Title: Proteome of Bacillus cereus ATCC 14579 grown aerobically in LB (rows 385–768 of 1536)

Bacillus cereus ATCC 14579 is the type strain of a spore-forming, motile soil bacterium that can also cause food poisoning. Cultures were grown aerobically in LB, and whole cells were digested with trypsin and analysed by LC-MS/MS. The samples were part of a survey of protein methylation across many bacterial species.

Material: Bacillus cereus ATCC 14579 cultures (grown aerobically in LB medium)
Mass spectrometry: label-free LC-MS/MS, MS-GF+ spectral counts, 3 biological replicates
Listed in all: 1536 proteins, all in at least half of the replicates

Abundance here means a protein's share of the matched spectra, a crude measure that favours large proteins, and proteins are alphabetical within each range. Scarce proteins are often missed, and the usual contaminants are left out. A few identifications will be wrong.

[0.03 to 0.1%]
Acetyl-coenzyme A carboxylase carboxyl transferase subunit alpha (accA); Acetyl-coenzyme A carboxylase carboxyl transferase subunit beta (accD); Formamidase (amiF); Arginine biosynthesis bifunctional protein ArgJ (argJ); 3-dehydroquinate synthase (aroB); Chorismate synthase 1 (aroC1); ATP synthase epsilon chain (atpC); ATP synthase subunit b (atpF); ATP synthase subunit delta (atpH); FMN-dependent NADH:quinone oxidoreductase 2 (azoR2); UPF0435 protein BC_0449 (BC_0449); Probable transcriptional regulatory protein BC_0539 (BC_0539); UPF0145 protein BC_1012 (BC_1012); Bacilliredoxin BC_2157 (BC_2157); Uncharacterized N-acetyltransferase BC_3921 (BC_3921); Putative pyruvate, phosphate dikinase regulatory protein (BC_4293); UPF0297 protein BC_4382 (BC_4382); dITP/XTP pyrophosphatase (BC_4493); UPF0173 metal-dependent hydrolase BC_4613 (BC_4613); Putative cysteine ligase BshC (bshC); Cytidylate kinase (cmk); Dephospho-CoA kinase (coaE); Coproporphyrin III ferrochelatase 1 (cpfC1); DEAD-box ATP-dependent RNA helicase CshB (cshB); Major cold shock protein CspA (cspA); D-alanine--D-alanine ligase B (ddlB); Peptide deformylase 2 (def2).
Deoxyribose-phosphate aldolase (deoC); DNA integrity scanning protein DisA (disA); Chromosomal replication initiator protein DnaA (dnaA); 1-deoxy-D-xylulose 5-phosphate reductoisomerase 2 (dxr2); GTP cyclohydrolase 1 (folE); Fumarate hydratase class II (fumC); Bifunctional protein GlmU (glmU); 2,3-bisphosphoglycerate-dependent phosphoglycerate mutase (gpmA); Cell cycle protein GpsB (gpsB); Co-chaperonin GroES (groES); Porphobilinogen deaminase (hemC); Uroporphyrinogen decarboxylase (hemE); Histidinol-phosphate aminotransferase 1 (hisC1); HTH-type transcriptional regulator Hpr (hpr); HPr kinase/phosphorylase (hprK); 33 kDa chaperonin (hslO); Histidine ammonia-lyase (hutH); Translation initiation factor IF-1 (infA); 4-hydroxy-3-methylbut-2-en-1-yl diphosphate synthase (flavodoxin) (ispG); Kynureninase (kynU); L-lactate dehydrogenase 1 (ldh1); L-lactate dehydrogenase 3 (ldh3); Elongation factor 4 (lepA); LexA repressor (lexA); Lactate utilization protein A (lutA); tRNA-2-methylthio-N(6)-dimethylallyladenosine synthase (miaB); tRNA-specific 2-thiouridylase MnmA (mnmA).
tRNA modification GTPase MnmE (mnmE); 5-methylthioadenosine/S-adenosylhomocysteine deaminase (mtaD); Acireductone dioxygenase (mtnD); UDP-N-acetylglucosamine 1-carboxyvinyltransferase 1 (murA1); UDP-N-acetylenolpyruvoylglucosamine reductase 2 (murB2); DNA mismatch repair protein MutS (mutS); NH(3)-dependent NAD(+) synthetase (nadE); Glucosamine-6-phosphate deaminase (nagB); NADPH dehydrogenase (namA); Nucleoid occlusion protein (noc); DNA polymerase III subunit beta (NP_829911.1); hypothetical protein BC0019 (NP_829922.1); transcription state transcriptional regulator AbrB (NP_829939.1); pur operon repressor (NP_829948.1); MazG protein (NP_829958.1); hypothetical protein BC0066 (NP_829963.1); para-aminobenzoate synthase component I (NP_829971.1); dihydropteroate synthase (NP_829974.1); 23S rRNA methyltransferase (NP_829993.1); RNA polymerase factor sigma-70 (NP_829995.1); transcription antitermination protein NusG (NP_829997.1); arginase (NP_830053.1); 2,5-diketo-D-gluconic acid reductase (NP_830085.1); transcription accessory protein (NP_830135.1); DNA helicase II (NP_830179.1); lipid kinase (NP_830192.1); 5-methylribose kinase (NP_830217.1).
L-fuculose phosphate aldolase (NP_830219.1); tellurium resistance protein terD (NP_830281.1); tellurium resistance protein terD (NP_830283.1); zinc uptake P-type ATPase (NP_830292.1); thioredoxin-dependent thiol peroxidase (NP_830354.1); peroxide operon regulator (NP_830355.1); acetyltransferase (NP_830401.1); hypothetical protein BC0590 (NP_830407.1); zinc-transporting ATPase (NP_830413.1); nicotinate phosphoribosyltransferase (NP_830414.1); aspartate ammonia-lyase (NP_830428.1); immune inhibitor A precursor (NP_830479.1); methyl-accepting chemotaxis protein (NP_830491.1); cell wall-binding protein (NP_830492.1); ferrous iron transport protein A (NP_830521.1); alcohol dehydrogenase (NP_830592.1); cystine-binding protein (NP_830658.1); enoyl-CoA hydratase (NP_830684.1); type II restriction-modification system restriction subunit (NP_830725.1); hypothetical protein BC0944 (NP_830730.1); dihydroxyacetone kinase (NP_830767.1); signal transduction protein TRAP (NP_830852.1); hypothetical protein BC1241 (NP_831025.1); hypothetical protein BC1270 (NP_831053.1); cell envelope-bound metalloprotease (NP_831063.1); immune inhibitor A precursor (NP_831066.1); PhaR protein (NP_831098.1).
acetyltransferase (NP_831130.1); ribonucleotide-diphosphate reductase subunit beta (NP_831136.1); SSEB protein (NP_831147.1); thioredoxin (NP_831166.1); pit accessory protein (NP_831234.1); hypothetical protein BC1460 (NP_831240.1); transcriptional regulatory protein resD (NP_831256.1); thioredoxin reductase (NP_831274.1); TPR repeat-containing protein (NP_831298.1); hypothetical protein BC1521 (NP_831300.1); methyltransferase (NP_831341.1); LACX protein (NP_831376.1); flagellar motor switch protein (NP_831407.1); flagellar motor switch protein G (NP_831423.1); cysteine synthase A (NP_831538.1); lysophospholipase L2 (NP_831561.1); non-hemolytic enterotoxin lytic component L2 (NP_831582.1); pyrimidine-nucleoside phosphorylase (NP_831595.2); transcriptional regulator (NP_831623.1); luciferase-like monooxygenase (NP_831707.1); methyl-accepting chemotaxis protein (NP_831774.1); hypothetical protein BC2077 (NP_831845.1); lactoylglutathione lyase (NP_831873.1); respiratory nitrate reductase beta chain (NP_831885.1); molybdopterin biosynthesis MoeA protein (NP_831891.1); PBS lyase (NP_831921.1); MecA protein (NP_831958.1).
D-amino acid aminotransferase (NP_831974.2); sporulation-control protein (NP_832022.1); 3-hydroxyisobutyryl-CoA hydrolase (NP_832055.1); exonuclease SbcD (NP_832058.1); DNA-binding protein HU (NP_832076.1); protoporphyrinogen oxidase (NP_832116.1); caffeoyl-CoA O-methyltransferase (NP_832150.1); lipase/acylhydrolase (NP_832211.1); hydroxymethylglutaryl-CoA lyase (NP_832245.1); phage protein (NP_832336.1); cytochrome P450 (NP_832367.1); hypothetical protein BC2698 (NP_832453.1); hypothetical protein BC2731 (NP_832484.1); hypothetical protein BC2859 (NP_832608.1); aspartate aminotransferase (NP_832644.1); bifunctional 3-deoxy-7-phosphoheptulonate synthase/chorismate mutase (NP_832689.1); hypothetical protein BC3045 (NP_832791.1); copper homeostasis protein cutC (NP_832817.1); acetyltransferase (NP_832821.1); aspartate ammonia-lyase (NP_832836.2); L-asparaginase (NP_832837.1); N-acyl-L-amino acid amidohydrolase (NP_832917.1); D-3-phosphoglycerate dehydrogenase (NP_832988.1); 6-phosphogluconolactonase (NP_833107.1); hydroxylamine reductase (NP_833173.2); short chain dehydrogenase (NP_833194.1); oligoendopeptidase F (NP_833218.1).
(S)-2-hydroxy-acid oxidase chain D (NP_833237.1); short chain dehydrogenase (NP_833281.1); anaerobic ribonucleoside triphosphate reductase (NP_833335.1); N-ethylmaleimide reductase (NP_833376.1); aluminum resistance protein (NP_833434.1); 6-phospho-beta-glucosidase (NP_833484.1); hypothetical protein BC3771 (NP_833494.1); hypothetical protein BC3777 (NP_833500.1); nucleoside ABC transport ATP-binding protein (NP_833512.1); GntR family transcriptional regulator (NP_833514.1); DNA topoisomerase I (NP_833552.1); signal recognition particle protein (NP_833564.1); chromosome partition protein smc (NP_833567.1); 3-ketoacyl-ACP reductase (NP_833570.1); ACP S-malonyltransferase (NP_833571.1); alkaline-shock protein (NP_833576.1); cell division protein ftsA (NP_833627.1); hypothetical protein BC3938 (NP_833657.1); PhoH family protein (NP_833670.1); hypothetical protein BC3966 (NP_833685.1); hypothetical protein BC3986 (NP_833705.1); short chain dehydrogenase (NP_833709.1); hypothetical protein BC4025 (NP_833743.1); nitrilase (NP_833752.1); 3-hydroxyisobutyrate dehydrogenase (NP_833760.1); NAD(P)H nitroreductase (NP_833763.1); GntR family transcriptional regulator (NP_833771.1).
ferric uptake regulation protein (NP_833809.1); ribosomal-protein-serine acetyltransferase (NP_833811.1); ADP-ribose pyrophosphatase (NP_833812.1); D-threo-aldose 1-dehydrogenase (NP_833814.1); 2,5-diketo-D-gluconic acid reductase (NP_833815.1); arginine ABC transporter ATP-binding protein (NP_833863.1); acetyl-CoA carboxylase biotin carboxylase subunit (NP_833897.1); transcriptional regulator (NP_833954.1); NIF3-related protein (NP_833998.1); CBS domain-containing protein (NP_834006.1); GTP-binding protein Era (NP_834009.1); GatB/Yqey domain-containing protein (NP_834018.1); Fe-S oxidoreductase (NP_834020.1); phenylalanine 4-monooxygenase (NP_834064.1); protease (NP_834088.1); TPR repeat-containing protein (NP_834102.1); cysteine desulfhydrase (NP_834104.1); RRF2 family protein (NP_834105.1); cell division inhibitor MinD (NP_834154.1); hypothetical protein BC4455 (NP_834167.1); hypothetical protein BC4484 (NP_834196.1); superfamily I DNA/RNA helicase (NP_834199.1); succinate dehydrogenase iron-sulfur subunit (NP_834225.1); hypothetical protein BC4572 (NP_834278.1); DHH family phosphoesterase (NP_834314.1); adenine-specific methyltransferase (NP_834344.1); acetyl-coenzyme A synthetase (NP_834351.1).
acetoin utilization protein AcuB (NP_834367.1); nicotinate phosphoribosyltransferase (NP_834391.1); tRNA-binding protein (NP_834395.1); thioredoxin (NP_834397.1); hypothetical protein BC4816 (NP_834516.1); two-component response regulator (NP_834535.1); menaquinone-specific isochorismate synthase (NP_834555.1); AsnC family transcriptional regulator (NP_834575.1); gluconate 2-dehydrogenase (NP_834576.1); kinase-associated protein B (NP_834582.1); NADH dehydrogenase (NP_834610.1); NifU protein (NP_834623.1); low temperature requirement C protein (NP_834626.1); 4-nitrophenylphosphatase (NP_834630.1); hypothetical protein BC4961 (NP_834632.1); transcriptional activator tipA (NP_834639.1); arsenate reductase (NP_834663.1); hypothetical protein BC5008 (NP_834679.1); NADH oxidase (NP_834749.1); hypothetical protein BC5085 (NP_834753.1); lantibiotic biosynthesis protein (NP_834754.1); SnoK-like protein (NP_834759.1); carboxylesterase (NP_834798.1); cell division ATP-binding protein ftsE (NP_834850.1); peptide chain release factor 2 (NP_834852.1); MarR family transcriptional regulator (NP_834861.1); 6-phospho-beta-glucosidase (NP_834873.1).
periplasmic component of efflux system (NP_834918.1); UDP-glucose 4-epimerase (NP_834926.1); rod shape-determining protein Mbl (NP_834944.2); nitrilotriacetate monooxygenase component B (NP_834984.1); transcription termination factor Rho (NP_834994.1); hypothetical protein BC5337 (NP_834999.1); Iron-sulphur-binding reductase (NP_835007.1); hypothetical protein BC5376 (NP_835037.1); dGTP triphosphohydrolase (NP_835040.1); ferrichrome-binding protein (NP_835041.1); HAD superfamily hydrolase (NP_835057.1); homoserine dehydrogenase (NP_835065.1); pyridoxal kinase (NP_835074.1); glycosyltransferase (NP_835081.1); ABC transporter ATP-binding protein uup (NP_835094.1); UDP-glucose 4-epimerase (NP_835108.1); two-component response regulator yycF (NP_835122.1); stage 0 sporulation protein J (NP_835134.1); Transcriptional repressor NrdR (nrdR); GTPase Obg (obg); Pyridoxal 5'-phosphate synthase subunit PdxT (pdxT); Peptidase T (pepT); Phenylalanine--tRNA ligase alpha subunit (pheS); DNA polymerase III PolC-type (polC); Polyphosphate kinase (ppk); Ribosomal protein L11 methyltransferase (prmA); Foldase protein PrsA 1 (prsA1).
Bifunctional purine biosynthesis protein PurH (purH); 5-oxoprolinase subunit A (pxpA); Dihydroorotate dehydrogenase B (NAD(+)), catalytic subunit (pyrD); Orotate phosphoribosyltransferase (pyrE); Orotidine 5'-phosphate decarboxylase (pyrF); Uridylate kinase (pyrH); Quinol oxidase subunit 2 (qoxA); S-adenosylmethionine:tRNA ribosyltransferase-isomerase (queA); Ribosome-binding factor A (rbfA); Riboflavin biosynthesis protein RibBA (ribBA); 6,7-dimethyl-8-ribityllumazine synthase (ribH); Ribosome maturation factor RimM (rimM); Probable dual-specificity RNA methyltransferase RlmN (rlmN); Ribonuclease 3 (rnc); Ribonuclease Y (rny); Large ribosomal subunit protein bL9 (rplI); Large ribosomal subunit protein uL11A (rplK1); Large ribosomal subunit protein bL17 (rplQ); Large ribosomal subunit protein uL18 (rplR); Large ribosomal subunit protein uL29 (rpmC); Large ribosomal subunit protein bL31B (rpmE2); Large ribosomal subunit protein bL35 (rpmI); Probable DNA-directed RNA polymerase subunit delta (rpoE); Small ribosomal subunit protein uS15 (rpsO); Small ribosomal subunit protein bS16 (rpsP); Small ribosomal subunit protein uS17 (rpsQ); Ribosomal RNA small subunit methyltransferase H (rsmH).
Phosphoserine aminotransferase (serC); Agmatinase (speB); Polyamine aminopropyltransferase 1 (speE1); Stage 0 sporulation protein A (spo0A); Queuine tRNA-ribosyltransferase (tgt); Probable tRNA sulfurtransferase (thiI); DNA topoisomerase 3 (topB); hypothetical protein (WP_000391445.1); response regulator (WP_000398594.1); peptidase M16 (WP_000411976.1); hypothetical protein (WP_000438834.1); hypothetical protein (WP_000461779.1); tRNA (uridine(34)/cytosine(34)/5-carboxymethylaminomethyluridine(34)-2'-O)-methyltransferase TrmL (WP_000538147.1); hypothetical protein (WP_000804110.1); response regulator (WP_000940568.1); acetyltransferase (WP_001020856.1); nucleotide-binding protein (WP_001040149.1); NADPH-dependent 7-cyano-7-deazaguanine reductase QueF (WP_001986050.1); peptidase M16 (WP_011110332.1); Protein nucleotidyltransferase YdiU (ydiU).

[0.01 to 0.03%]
Acyl carrier protein (acpP); UPF0637 protein BC_3960 (BC_3960); Bacilliredoxin BC_4151 (BC_4151); Phosphopantetheine adenylyltransferase (coaD); Type III pantothenate kinase (coaX); Coproporphyrin III ferrochelatase 2 (cpfC2); Cold shock-like protein CspE (cspE); Diaminopimelate epimerase (dapF); Aspartyl/glutamyl-tRNA(Asn/Gln) amidotransferase subunit C (gatC); Isoleucine--tRNA ligase 2 (ileS2); S-ribosylhomocysteine lyase (luxS); 5'-methylthioadenosine/S-adenosylhomocysteine nucleosidase (mtnN); UDP-N-acetylglucosamine 1-carboxyvinyltransferase 2 (murA2); D-alanyl-D-alanine carboxypeptidase (NP_829918.1); fumarylacetoacetase (NP_830121.1); ABC transporter ATP-binding protein uup (NP_830141.1); metal-dependent hydrolase (NP_830234.1); tellurium resistance protein (NP_830285.1); glutamate synthase (NP_830348.1); methyl-accepting chemotaxis protein (NP_830376.1); protein kinase (NP_830453.1); deblocking aminopeptidase (NP_830687.1); hypothetical protein BC0918 (NP_830704.1); NADH dehydrogenase (NP_831030.1); glycosyltransferase (NP_831314.1); 5'-3' exonuclease (NP_831360.1); flagellar motor switch protein FliM (NP_831439.1); 2-dehydropantoate 2-reductase (NP_831579.1).
hypothetical protein BC1975 (NP_831745.1); hypothetical protein BC2012 (NP_831780.1); MutT/nudix family phosphohydrolase (NP_831800.1); ABC transporter ATP-binding protein uup (NP_831917.1); acetyltransferase (NP_831944.1); succinate-semialdehyde dehydrogenase (NP_832005.1); hypothetical protein BC2579 (NP_832337.1); hypothetical protein BC2705 (NP_832458.1); hypothetical protein BC2737 (NP_832489.1); tryptophan 2,3-dioxygenase (NP_832509.1); TPR repeat-containing protein (NP_832665.1); aminoglycoside N3'-acetyltransferase (NP_832667.1); protein tyrosine phosphatase (NP_833074.1); response regulator aspartate phosphatase (NP_833251.1); ABC transporter ATP-binding protein (NP_833323.1); DNA integration/recombination/invertion protein (NP_833437.1); bifunctional riboflavin kinase/FMN adenylyltransferase (NP_833529.1); hypothetical protein BC3924 (NP_833644.1); BigG family transcription antiterminator (NP_833769.1); dimethylallyltransferase (NP_833891.1); prolyl 4-hydroxylase alpha subunit (NP_833947.1); iojap superfamily protein (NP_834039.1); hypothetical protein BC4694 (NP_834400.1); MutT/nudix family phosphohydrolase (NP_834487.1); carbonic anhydrase (NP_834493.1); hypothetical protein BC4860 (NP_834559.1); ComA operon protein 2 (NP_834587.1); ferritin (NP_834718.1).
hypothetical protein BC5123 (NP_834791.1); D-amino acid aminotransferase (NP_834896.1); carbamoylphosphate synthase small subunit (NP_834935.1); sporulation initiation inhibitor protein soj (NP_835135.1); Bifunctional protein PyrR (pyrR); Ribonuclease PH (rph); Large ribosomal subunit protein bL27 (rpmA); Small ribosomal subunit protein bS18 (rpsR); Thymidylate synthase (thyA); hypothetical protein (WP_000382737.1); hypothetical protein (WP_000513558.1).